Membrane palmitoylated protein 6 (Mpp6) in Rattus norvegicus

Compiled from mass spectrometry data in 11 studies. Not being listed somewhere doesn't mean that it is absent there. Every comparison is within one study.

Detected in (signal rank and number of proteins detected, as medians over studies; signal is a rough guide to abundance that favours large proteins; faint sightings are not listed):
• spermatids [rank 1000 of 4200 (1 study)]
• R28 cells [rank 1100 of 4200 (1 study)]
• cardiomyocytes [rank 1400 of 5500 (1 study)]
• spermatocytes [rank 1300 of 4300 (1 study)]
• heart primordium [rank 2000 of 7200 (1 study)]
• primitive heart tube [rank 2200 of 7100 (1 study)]
• neurointermediate lobe of pituitary [rank 2400 of 7400 (2 studies)]
• left ventricle [rank 2400 of 5400 (1 study)]
• Sertoli cells [rank 2200 of 4400 (1 study)]
• right atrium [rank 2500 of 5700 (1 study)]
• right ventricle [rank 2400 of 5300 (1 study)]
• heart left ventricle [rank 2000 of 3300 (2 studies, 1900 to 2000)]
• left atrium [rank 2600 of 5600 (1 study)]

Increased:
• membrane-enriched fraction of rat L6 myoblast cell line differentiated into myotubes; 3 days of differentiation vs undifferentiated myoblasts: 1.4-fold (n=3)
• membrane-enriched fraction of rat L6 myoblast cell line differentiated into myotubes; 7-day myotubes vs undifferentiated myoblasts: 2.3-fold (n=3)

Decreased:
• neonatal rat ventricular myocytes in culture; Tbx18 transduction vs GFP transduction: 1.3-fold (n=5)